Metallophosphoesterase 1 (MPPE1) in Homo sapiens

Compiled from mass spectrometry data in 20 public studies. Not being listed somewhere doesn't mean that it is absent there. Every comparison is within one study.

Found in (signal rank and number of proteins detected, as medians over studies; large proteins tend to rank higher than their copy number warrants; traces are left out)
cultured adipocytes  no. 2800 of 6000 (1 study)
induced hepatocytes  no. 3000 of 5900 (1 study)
proximal tubular epithelial cells  no. 3600 of 6400 (1 study)
endothelial colony forming cells  no. 4600 of 8300 (1 study)
NCI-H660 cells  no. 4900 of 9500 (1 study)
BT-474 cells  no. 3800 of 5600 (1 study)
iPSC-derived endothelial cells  no. 4500 of 6700 (1 study)
CD4+ T cells  no. 5000 of 7700 (1 study)
iPSC-derived dopaminergic neurons  no. 6100 of 8800 (1 study)

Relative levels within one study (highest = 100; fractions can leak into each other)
TALL-104 cells 100, COG-LL-332h cells 75, COG-LL-394h cells 70, CCRF-CEM cells 66, down to NALM-6 cells 25

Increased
human 1BR3-hTERT immortalized fibroblasts; 6 Gy irradiation (48 h) vs untreated, in PBRM1 knockout cells: 1.7-fold (n=2)
induced hepatocytes differentiated from human iPSCs in culture vs human induced pluripotent stem cells; induced hepatocytes vs iPSCs, both control: 5-fold (n=5)
human iPSC-derived cardiomyocytes; day 60 vs day 5 of maturation, cTnC D65A mutant: 6.1-fold (n=3)
human induced pluripotent stem cells differentiated into keratinocytes in culture; day 17 of differentiation vs day 0: 2.2-fold (n=5)
human Ff-I01 iPSCs differentiated into hepatocyte-like cells in 2D culture; day 7 of differentiation vs day 0 iPSCs: 2.2-fold (n=3)
human Ff-I01 iPSCs differentiated into hepatocyte-like cells in 2D culture; day 11 of differentiation vs day 0 iPSCs: 2.5-fold (n=3)
human Ff-I01 iPSCs differentiated into hepatocyte-like cells in 2D culture; day 13 of differentiation vs day 0 iPSCs: 3-fold (n=3)
human Ff-I01 iPSCs differentiated into hepatocyte-like cells in 2D culture; day 21 of differentiation vs day 0 iPSCs: 2.8-fold (n=3)
human LX2 hepatic stellate cells; A-83-01 vs no inhibitor, both with TGFb: 2.3-fold (n=3)
human MCF10A cells; TGF-β1 (10 days) vs untreated: 1.5-fold (n=2)
human RPE1 cells arrested in G1 with palbociclib; palbociclib alone (enlarged) vs palbociclib plus Torin1 for 6 days: 1.7-fold (n=3)
human naive pluripotent stem cells differentiated in 2D culture toward trophectoderm; 2% DMSO vs N2B27 medium without DMSO: 1.8-fold

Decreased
human Calu-3 lung adenocarcinoma cells; ancestral SARS-CoV-2 (7 days) vs UV-inactivated ancestral virus: 1.7-fold (n=3)
human Calu-3 lung adenocarcinoma cells; ancestral SARS-CoV-2 (7 days) vs not infected: 2.5-fold (n=3)
human Calu-3 lung adenocarcinoma cells; alpha variant SARS-CoV-2 (7 days) vs not infected: 1.8-fold (n=3)
human induced pluripotent stem cells 201B7 vs human dermal fibroblasts HDF1388 in culture; iPSC 201B7 vs parental dermal fibroblasts: 3.1-fold (n=3)
human JMSU1 bladder cancer cells; erdafitinib-resistant vs parental: 1.8-fold (n=3)
human NCI-H660 cells; compound T (48 h) vs DMSO: 1.5-fold (n=3)